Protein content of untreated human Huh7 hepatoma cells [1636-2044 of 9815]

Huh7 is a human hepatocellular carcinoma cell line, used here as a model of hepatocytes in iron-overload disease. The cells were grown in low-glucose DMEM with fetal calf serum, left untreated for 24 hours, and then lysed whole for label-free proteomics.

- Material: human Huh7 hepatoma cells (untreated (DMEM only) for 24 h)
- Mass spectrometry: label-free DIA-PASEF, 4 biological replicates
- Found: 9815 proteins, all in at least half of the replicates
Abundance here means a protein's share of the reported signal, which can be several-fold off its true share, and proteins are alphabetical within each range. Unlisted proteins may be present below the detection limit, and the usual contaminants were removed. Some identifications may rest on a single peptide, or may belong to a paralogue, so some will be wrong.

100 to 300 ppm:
- AAK1 – AP2-associated protein kinase 1
- AAMDC – Mth938 domain-containing protein
- AARSD1 – Alanyl-tRNA editing protein Aarsd1
- ABHD10 – Palmitoyl-protein thioesterase ABHD10, mitochondrial
- ABHD12 – Lysophosphatidylserine lipase ABHD12
- ACAD9 – Complex I assembly factor ACAD9, mitochondrial
- ACOX3 – Peroxisomal acyl-coenzyme A oxidase 3
- ACY1 – Aminoacylase-1
- ADRM1 – Proteasomal ubiquitin receptor ADRM1
- AFDN – Afadin
- AFG3L2 – Mitochondrial inner membrane m-AAA protease component AFG3L2
- AGK – Acylglycerol kinase, mitochondrial
- AGT – Angiotensinogen
- AHCTF1 – Protein ELYS
- AKAP8 – A-kinase anchor protein 8
- AKR1B1 – Aldo-keto reductase family 1 member B1
- ALDH1A2 – Retinal dehydrogenase 2
- ALG14 – UDP-N-acetylglucosamine transferase subunit ALG14
- ALG2 – Alpha-1,3/1,6-mannosyltransferase ALG2
- ANKFY1 – Rabankyrin-5
- ANXA7 – Annexin A7
- APOO – MICOS complex subunit MIC26
- APP – Amyloid-beta precursor protein
- ARGLU1 – Arginine and glutamate-rich protein 1
- ARHGEF1 – Rho guanine nucleotide exchange factor 1
- ARL3 – ADP-ribosylation factor-like protein 3
- ARL6IP1 – ADP-ribosylation factor-like protein 6-interacting protein 1
- ARPC1A – Actin-related protein 2/3 complex subunit 1A
- ARPC5 – Actin-related protein 2/3 complex subunit 5
- ARPC5L – Actin-related protein 2/3 complex subunit 5-like protein
- ASH2L – Set1/Ash2 histone methyltransferase complex subunit ASH2
- ATAD3A – ATPase family AAA domain-containing protein 3A
- ATL2 – Atlastin-2
- ATOX1 – Copper transport protein ATOX1
- ATP11B – Phospholipid-transporting ATPase IF
- ATP6V1H – V-type proton ATPase subunit H
- AUP1 – Lipid droplet-regulating VLDL assembly factor AUP1
- BAG6 – Large proline-rich protein BAG6
- BID – BH3-interacting domain death agonist
- BLTP3A – Bridge-like lipid transfer protein family member 3A
- BLVRA – Biliverdin reductase A
- BROX – BRO1 domain-containing protein BROX
- C11orf54 – Ester hydrolase C11orf54
- C11orf98 – Uncharacterized protein C11orf98
- CAP2 – Adenylyl cyclase-associated protein 2
- CASK – Peripheral plasma membrane protein CASK
- CCAR1 – Cell division cycle and apoptosis regulator protein 1
- CCDC124 – Coiled-coil domain-containing protein 124
- CCDC6 – Coiled-coil domain-containing protein 6
- CCDC83 – Coiled-coil domain-containing protein 83
- CCNK – Cyclin-K
- CD2BP2 – CD2 antigen cytoplasmic tail-binding protein 2
- CDC37L1 – Hsp90 co-chaperone Cdc37-like 1
- CDH2 – Cadherin-2
- CDK5RAP3 – CDK5 regulatory subunit-associated protein 3
- CEBPZ – CCAAT/enhancer-binding protein zeta
- CHD4 – Chromodomain-helicase-DNA-binding protein 4
- CHERP – Calcium homeostasis endoplasmic reticulum protein
- CHMP1B – Charged multivesicular body protein 1b
- CHORDC1 – Cysteine and histidine-rich domain-containing protein 1
- CIAO2B – Cytosolic iron-sulfur assembly component 2B
- CISD2 – CDGSH iron-sulfur domain-containing protein 2
- CLASP2 – CLIP-associating protein 2
- CLDN6 – Claudin-6
- CLGN – Calmegin
- CLPTM1 – Putative lipid scramblase CLPTM1
- COMT – Catechol O-methyltransferase
- COPS2 – COP9 signalosome complex subunit 2
- COPS4 – COP9 signalosome complex subunit 4
- COPS5 – COP9 signalosome complex subunit 5
- COPS6 – COP9 signalosome complex subunit 6
- COX7C – Cytochrome c oxidase subunit 7C, mitochondrial
- CPNE3 – Copine-3
- CPS1 – Carbamoyl-phosphate synthase [ammonia], mitochondrial
- CPSF6 – Cleavage and polyadenylation specificity factor subunit 6
- CSK – Tyrosine-protein kinase CSK
- CSNK2A1 – Casein kinase II subunit alpha
- CSNK2A2 – Casein kinase II subunit alpha'
- CSTF2 – Cleavage stimulation factor subunit 2
- CTBP1 – C-terminal-binding protein 1
- CTPS1 – CTP synthase 1
- CTSB – Cathepsin B
- CYC1 – Cytochrome c1, heme protein, mitochondrial
- CZIB – CXXC motif containing zinc binding protein
- DAG1 – Dystroglycan 1
- DCTPP1 – dCTP pyrophosphatase 1
- DDI2 – Protein DDI1 homolog 2
- DDX20 – Probable ATP-dependent RNA helicase DDX20
- DDX39A – ATP-dependent RNA helicase DDX39A
- DDX47 – Probable ATP-dependent RNA helicase DDX47
- DDX54 – ATP-dependent RNA helicase DDX54
- DHFR – Dihydrofolate reductase
- DIMT1 – Dimethyladenosine transferase
- DIS3L – DIS3-like exonuclease 1
- DNAJA2 – DnaJ homolog subfamily A member 2
- DNAJC1 – DnaJ homolog subfamily C member 1
- DNAJC2 – DnaJ homolog subfamily C member 2
- DNAJC8 – DnaJ homolog subfamily C member 8
- DNMT1 – DNA (cytosine-5)-methyltransferase 1
- DPH1 – 2-(3-amino-3-carboxypropyl)histidine synthase subunit 1
- DPP4 – Dipeptidyl peptidase 4
- DPP9 – Dipeptidyl peptidase 9
- DPYSL4 – Dihydropyrimidinase-related protein 4
- DRAP1 – Dr1-associated corepressor
- DSP – Desmoplakin
- DYNLT1 – Dynein light chain Tctex-type 1
- ECI2 – Enoyl-CoA delta isomerase 2
- ECSIT – Evolutionarily conserved signaling intermediate in Toll pathway, mitochondrial
- EDC3 – Enhancer of mRNA-decapping protein 3
- EEF1A1P5 – Putative elongation factor 1-alpha-like 3
- EIF2AK2 – Interferon-induced, double-stranded RNA-activated protein kinase
- EIF2B4 – Translation initiation factor eIF2B subunit delta
- EIF3H – Eukaryotic translation initiation factor 3 subunit H
- EIF4EBP1 – Eukaryotic translation initiation factor 4E-binding protein 1
- EMC2 – ER membrane protein complex subunit 2
- ENPP1 – Ectonucleotide pyrophosphatase/phosphodiesterase family member 1
- EPS8 – Epidermal growth factor receptor kinase substrate 8
- ERAL1 – GTPase Era, mitochondrial
- ERO1A – ERO1-like protein alpha
- ESF1 – ESF1 homolog
- EXOC1 – Exocyst complex component 1
- EXOSC4 – Exosome complex component RRP41
- FAHD1 – Oxaloacetate tautomerase FAHD1, mitochondrial
- FAM120A – Constitutive coactivator of PPAR-gamma-like protein 1
- FAM184B – Protein FAM184B
- FAT4 – Protocadherin Fat 4
- FERMT2 – Fermitin family homolog 2
- FLRT3 – Leucine-rich repeat transmembrane protein FLRT3
- GABARAPL2 – Gamma-aminobutyric acid receptor-associated protein-like 2
- GAK – Cyclin-G-associated kinase
- GALM – Galactose mutarotase
- GATD3 – Glutamine amidotransferase-like class 1 domain-containing protein 3, mitochondrial
- GCHFR – GTP cyclohydrolase 1 feedback regulatory protein
- GCLC – Glutamate--cysteine ligase catalytic subunit
- GCSH – Glycine cleavage system H protein, mitochondrial
- GIGYF2 – GRB10-interacting GYF protein 2
- GLUL – Glutamine synthetase
- GNAI2 – Guanine nucleotide-binding protein G(i) subunit alpha-2
- GNB2 – Guanine nucleotide-binding protein G(I)/G(S)/G(T) subunit beta-2
- GNG5 – Guanine nucleotide-binding protein G(I)/G(S)/G(O) subunit gamma-5
- GOLGA2 – Golgin subfamily A member 2
- GOSR2 – Golgi SNAP receptor complex member 2
- GPD2 – Glycerol-3-phosphate dehydrogenase, mitochondrial
- GPKOW – G-patch domain and KOW motifs-containing protein
- GPX8 – Probable glutathione peroxidase 8
- GRWD1 – Glutamate-rich WD repeat-containing protein 1
- GTF3C5 – General transcription factor 3C polypeptide 5
- H1-0 – Histone H1.0
- H3-3A – Histone H3.3
- HADH – Hydroxyacyl-coenzyme A dehydrogenase, mitochondrial
- HCCS – Holocytochrome c-type synthase
- HCFC1 – Host cell factor 1
- HDAC10 – Polyamine deacetylase HDAC10
- HEBP2 – Heme-binding protein 2
- HEXIM1 – Protein HEXIM1
- HIBCH – 3-hydroxyisobutyryl-CoA hydrolase, mitochondrial
- HMGA1 – High mobility group protein HMG-I/HMG-Y
- HMGA2 – High mobility group protein HMGI-C
- HMOX1 – Heme oxygenase 1
- HNRNPH2 – Heterogeneous nuclear ribonucleoprotein H2
- HOOK3 – Protein Hook homolog 3
- HSPA13 – Heat shock 70 kDa protein 13
- HSPBP1 – Hsp70-binding protein 1
- IDH3B – Isocitrate dehydrogenase [NAD] subunit beta, mitochondrial
- IER3IP1 – Immediate early response 3-interacting protein 1
- IFT25 – Intraflagellar transport protein 25 homolog
- INPP1 – Inositol polyphosphate 1-phosphatase
- INTS1 – Integrator complex subunit 1
- IQCE – IQ domain-containing protein E
- ITGA6 – Integrin alpha-6
- ITM2B – Integral membrane protein 2B
- KIF13B – Kinesin-like protein KIF13B
- KIF20B – Kinesin-like protein KIF20B
- LACTB2 – Endoribonuclease LACTB2
- LAMA2 – Laminin subunit alpha-2
- LAMP1 – Lysosome-associated membrane glycoprotein 1
- LARP4 – La-related protein 4
- LAS1L – Ribosomal biogenesis protein LAS1L
- LEMD3 – Inner nuclear membrane protein Man1
- LGALS3 – Galectin-3
- LIG3 – DNA ligase 3
- LMAN2L – VIP36-like protein
- LMCD1 – LIM and cysteine-rich domains protein 1
- LRRFIP1 – Leucine-rich repeat flightless-interacting protein 1
- LRWD1 – Leucine-rich repeat and WD repeat-containing protein 1
- LSM1 – U6 snRNA-associated Sm-like protein LSm1
- LSM2 – U6 snRNA-associated Sm-like protein LSm2
- LSM6 – U6 snRNA-associated Sm-like protein LSm6
- LYAR – Cell growth-regulating nucleolar protein
- MAIP1 – m-AAA protease-interacting protein 1, mitochondrial
- MAN2A1 – Alpha-mannosidase 2
- MAP2K1 – Dual specificity mitogen-activated protein kinase kinase 1
- MCTS1 – Malignant T-cell-amplified sequence 1
- MDC1 – Mediator of DNA damage checkpoint protein 1
- ME1 – NADP-dependent malic enzyme
- ME2 – NAD-dependent malic enzyme, mitochondrial
- MGST1 – Microsomal glutathione S-transferase 1
- MIA2 – Melanoma inhibitory activity protein 2
- MICAL2 – [F-actin]-monooxygenase MICAL2
- MICAL3 – [F-actin]-monooxygenase MICAL3
- MIEN1 – Migration and invasion enhancer 1
- MMS19 – MMS19 nucleotide excision repair protein homolog
- MOB4 – MOB-like protein phocein
- MRFAP1 – MORF4 family-associated protein 1
- MRPL15 – Large ribosomal subunit protein uL15m
- MRPL17 – Large ribosomal subunit protein bL17m
- MRPL37 – Large ribosomal subunit protein mL37
- MRPL39 – Large ribosomal subunit protein mL39
- MRPL4 – Large ribosomal subunit protein uL4m
- MRPL41 – Large ribosomal subunit protein mL41
- MRPL49 – Large ribosomal subunit protein mL49
- MRPL58 – Large ribosomal subunit protein mL62
- MRPL9 – Large ribosomal subunit protein bL9m
- MRPS17 – Small ribosomal subunit protein uS17m
- MRPS22 – Small ribosomal subunit protein mS22
- MRPS23 – Small ribosomal subunit protein mS23
- MRPS34 – Small ribosomal subunit protein mS34
- MSH6 – DNA mismatch repair protein Msh6
- MSMO1 – Methylsterol monooxygenase 1
- MTHFD1L – Monofunctional C1-tetrahydrofolate synthase, mitochondrial
- MTOR – Serine/threonine-protein kinase mTOR
- MTX1 – Metaxin-1
- MVK – Mevalonate kinase
- MYL4 – Myosin light chain 4
- MYO18A – Unconventional myosin-XVIIIa
- NAA10 – N-alpha-acetyltransferase 10
- NAE1 – NEDD8-activating enzyme E1 regulatory subunit
- NCAPG – Condensin complex subunit 3
- NCAPH – Condensin complex subunit 2
- NCSTN – Nicastrin
- NDUFB10 – NADH dehydrogenase [ubiquinone] 1 beta subcomplex subunit 10
- NDUFB11 – NADH dehydrogenase [ubiquinone] 1 beta subcomplex subunit 11, mitochondrial
- NDUFB4 – NADH dehydrogenase [ubiquinone] 1 beta subcomplex subunit 4
- NEDD8 – Ubiquitin-like protein NEDD8
- NELFB – Negative elongation factor B
- NFU1 – NFU1 iron-sulfur cluster scaffold homolog, mitochondrial
- NIFK – MKI67 FHA domain-interacting nucleolar phosphoprotein
- NIP7 – 60S ribosome subunit biogenesis protein NIP7 homolog
- NOL11 – Nucleolar protein 11
- NOL8 – Nucleolar protein 8
- NOL9 – Polynucleotide 5'-hydroxyl-kinase NOL9
- NOP16 – Nucleolar protein 16
- NOP9 – Nucleolar protein 9
- NRBP1 – Nuclear receptor-binding protein
- NRCAM – Neuronal cell adhesion molecule
- NTPCR – Cancer-related nucleoside-triphosphatase
- NUMA1 – Nuclear mitotic apparatus protein 1
- NUP37 – Nucleoporin Nup37
- NUP50 – Nuclear pore complex protein Nup50
- OGT – UDP-N-acetylglucosamine--peptide N-acetylglucosaminyltransferase 110 kDa subunit
- OSBPL8 – Oxysterol-binding protein-related protein 8
- P3H1 – Prolyl 3-hydroxylase 1
- P3H2 – Prolyl 3-hydroxylase 2
- P4HA2 – Prolyl 4-hydroxylase subunit alpha-2
- PABPN1 – Polyadenylate-binding protein 2
- PACSIN3 – Protein kinase C and casein kinase substrate in neurons protein 3
- PADI2 – Protein-arginine deiminase type-2
- PALM2AKAP2 – PALM2-AKAP2 fusion protein
- PALS2 – Protein PALS2
- PAPOLA – Poly(A) polymerase alpha
- PAPSS2 – Bifunctional 3'-phosphoadenosine 5'-phosphosulfate synthase 2
- PBXIP1 – Pre-B-cell leukemia transcription factor-interacting protein 1
- PCK2 – Phosphoenolpyruvate carboxykinase [GTP], mitochondrial
- PCLAF – PCNA-associated factor
- PCM1 – Pericentriolar material 1 protein
- PDCD10 – Programmed cell death protein 10
- PDCD6 – Programmed cell death protein 6
- PDCL3 – Phosducin-like protein 3
- PDIA5 – Protein disulfide-isomerase A5
- PDS5A – Sister chromatid cohesion protein PDS5 homolog A
- PDXDC1 – Pyridoxal-dependent decarboxylase domain-containing protein 1
- PDXK – Pyridoxal kinase
- PELO – Protein pelota homolog
- PELP1 – Proline-, glutamic acid- and leucine-rich protein 1
- PGP – Glycerol-3-phosphate phosphatase
- PIAS3 – E3 SUMO-protein ligase PIAS3
- PICALM – Phosphatidylinositol-binding clathrin assembly protein
- PIGT – GPI-anchor transamidase component PIGT
- PIK3C2A – Phosphatidylinositol 4-phosphate 3-kinase C2 domain-containing subunit alpha
- PIP4K2C – Phosphatidylinositol 5-phosphate 4-kinase type-2 gamma
- PKP2 – Plakophilin-2
- PLCG1 – 1-phosphatidylinositol 4,5-bisphosphate phosphodiesterase gamma-1
- PLEKHD1 – Pleckstrin homology domain-containing family D member 1
- PMM2 – Phosphomannomutase 2
- POLDIP3 – Polymerase delta-interacting protein 3
- POLR1C – DNA-directed RNA polymerases I and III subunit RPAC1
- PPP2CB – Serine/threonine-protein phosphatase 2A catalytic subunit beta isoform
- PRIM2 – DNA primase large subunit
- PRKACG – cAMP-dependent protein kinase catalytic subunit gamma
- PRKAR1A – cAMP-dependent protein kinase type I-alpha regulatory subunit
- PRPF31 – U4/U6 small nuclear ribonucleoprotein Prp31
- PRPF6 – Pre-mRNA-processing factor 6
- PTBP3 – Polypyrimidine tract-binding protein 3
- PTCD3 – Small ribosomal subunit protein mS39
- PTPN23 – Tyrosine-protein phosphatase non-receptor type 23
- PTRH2 – Peptidyl-tRNA hydrolase 2, mitochondrial
- PUDP – Pseudouridine-5'-phosphatase
- PYCR1 – Pyrroline-5-carboxylate reductase 1, mitochondrial
- PYCR2 – Pyrroline-5-carboxylate reductase 2
- RAB11FIP1 – Rab11 family-interacting protein 1
- RAB1A – Ras-related protein Rab-1A
- RAB21 – Ras-related protein Rab-21
- RAB41 – Ras-related protein Rab-41
- RABGAP1 – Rab GTPase-activating protein 1
- RABL6 – Rab-like protein 6
- RACGAP1 – Rac GTPase-activating protein 1
- RAP1A – Ras-related protein Rap-1A
- RBM10 – RNA-binding protein 10
- RBM25 – RNA-binding protein 25
- RBMS2 – RNA-binding motif, single-stranded-interacting protein 2
- RECQL – ATP-dependent DNA helicase Q1
- REEP6 – Receptor expression-enhancing protein 6
- RHOC – Rho-related GTP-binding protein RhoC
- RIMOC1 – RAB7A-interacting MON1-CCZ1 complex subunit 1
- RMND1 – Required for meiotic nuclear division protein 1 homolog
- RPA1 – Replication protein A 70 kDa DNA-binding subunit
- RPA2 – Replication protein A 32 kDa subunit
- RPL36A – Large ribosomal subunit protein eL42
- RPL36AL – Ribosomal protein eL42-like
- RRP1 – Ribosomal RNA processing protein 1 homolog A
- RRP12 – RRP12-like protein
- RRP1B – Ribosomal RNA processing protein 1 homolog B
- S100A16 – Protein S100-A16
- SALL1 – Sal-like protein 1
- SARS1 – Serine--tRNA ligase, cytoplasmic
- SCLY – Selenocysteine lyase
- SCO1 – Protein SCO1 homolog, mitochondrial
- SEC16A – Protein transport protein Sec16A
- SEC63 – Translocation protein SEC63 homolog
- SERPINB9 – Serpin B9
- SET – Protein SET
- SETDB1 – Histone-lysine N-methyltransferase SETDB1
- SLC12A4 – Solute carrier family 12 member 4
- SLC25A10 – Mitochondrial dicarboxylate carrier
- SLC25A11 – Mitochondrial 2-oxoglutarate/malate carrier protein
- SLC25A4 – ADP/ATP translocase 1
- SLC38A2 – Sodium-coupled neutral amino acid symporter 2
- SMARCA4 – SWI/SNF-related matrix-associated actin-dependent regulator of chromatin subfamily A member 4
- SMARCC1 – SWI/SNF complex subunit SMARCC1
- SMC1A – Structural maintenance of chromosomes protein 1A
- SMC2 – Structural maintenance of chromosomes protein 2
- SMC3 – Structural maintenance of chromosomes protein 3
- SMPD4 – Sphingomyelin phosphodiesterase 4
- SNAP29 – Synaptosomal-associated protein 29
- SNRNP40 – U5 small nuclear ribonucleoprotein 40 kDa protein
- SNX2 – Sorting nexin-2
- SOAT1 – Sterol O-acyltransferase 1
- SPAG9 – C-Jun-amino-terminal kinase-interacting protein 4
- SPCS3 – Signal peptidase complex subunit 3
- SPECC1L – Cytospin-A
- SRP54 – Signal recognition particle subunit SRP54
- SRPRA – Signal recognition particle receptor subunit alpha
- SRRM1 – Serine/arginine repetitive matrix protein 1
- SSNA1 – Microtubule nucleation factor SSNA1
- STRN4 – Striatin-4
- STX5 – Syntaxin-5
- SUGP2 – SURP and G-patch domain-containing protein 2
- TACC3 – Transforming acidic coiled-coil-containing protein 3
- TBC1D5 – TBC1 domain family member 5
- TBL2 – Transducin beta-like protein 2
- TCERG1 – Transcription elongation regulator 1
- TCOF1 – Treacle protein
- THOC1 – THO complex subunit 1
- THRAP3 – Thyroid hormone receptor-associated protein 3
- TIAL1 – Nucleolysin TIAR
- TJP1 – Tight junction protein 1
- TM9SF2 – Transmembrane 9 superfamily member 2
- TMA7 – Translation machinery-associated protein 7
- TMED2 – Transmembrane emp24 domain-containing protein 2
- TMEM214 – Transmembrane protein 214
- TMEM269 – Transmembrane protein 269
- TMEM97 – Sigma intracellular receptor 2
- TMX3 – Protein disulfide-isomerase TMX3
- TNIK – TRAF2 and NCK-interacting protein kinase
- TNKS1BP1 – 182 kDa tankyrase-1-binding protein
- TOLLIP – Toll-interacting protein
- TOM1 – Target of Myb1 membrane trafficking protein
- TP53BP1 – TP53-binding protein 1
- TRIM24 – Transcription intermediary factor 1-alpha
- TRIM71 – E3 ubiquitin-protein ligase TRIM71
- TRIP6 – Thyroid receptor-interacting protein 6
- TRMT6 – tRNA (adenine(58)-N(1))-methyltransferase non-catalytic subunit TRM6
- TTC38 – Tetratricopeptide repeat protein 38
- TTI1 – TELO2-interacting protein 1 homolog
- TXN2 – Thioredoxin, mitochondrial
- TYMS – Thymidylate synthase
- UBQLN1 – Ubiquilin-1
- UBQLN2 – Ubiquilin-2
- UBXN7 – UBX domain-containing protein 7
- UFL1 – E3 UFM1-protein ligase 1
- UQCR11 – Cytochrome b-c1 complex subunit 10
- UQCRQ – Cytochrome b-c1 complex subunit 8
- URM1 – Ubiquitin-related modifier 1
- USP24 – Ubiquitin carboxyl-terminal hydrolase 24
- UTP14A – U3 small nucleolar RNA-associated protein 14 homolog A
- UTRN – Utrophin
- VTA1 – Vacuolar protein sorting-associated protein VTA1 homolog
- WASHC4 – WASH complex subunit 4
- WASHC5 – WASH complex subunit 5
- WDR18 – WD repeat-containing protein 18
- WDR46 – WD repeat-containing protein 46
- WDR5 – WD repeat-containing protein 5
- XYLB – Xylulose kinase
- YARS2 – Tyrosine--tRNA ligase, mitochondrial
- YTHDF3 – YTH domain-containing family protein 3
- ZC3H14 – Zinc finger CCCH domain-containing protein 14
- ZC3HAV1 – Zinc finger CCCH-type antiviral protein 1
- ZNF761 – Zinc finger protein 761
- ZPR1 – Zinc finger protein ZPR1